## CTHT_0069900 (Uncharacterized protein) in Chaetomium thermophilum

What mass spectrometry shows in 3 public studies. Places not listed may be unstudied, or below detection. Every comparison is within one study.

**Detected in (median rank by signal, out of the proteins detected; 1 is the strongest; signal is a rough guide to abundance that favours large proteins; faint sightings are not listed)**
* mycelium	rank 760 of 3700 (1 study)
* cultured cells	rank 1300 of 5000 (1 study)

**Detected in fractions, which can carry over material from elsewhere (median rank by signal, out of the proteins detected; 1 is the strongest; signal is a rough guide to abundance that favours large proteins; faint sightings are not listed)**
* cultured cells, high-molecular-weight SEC fractions	rank 620 of 3000 (1 study)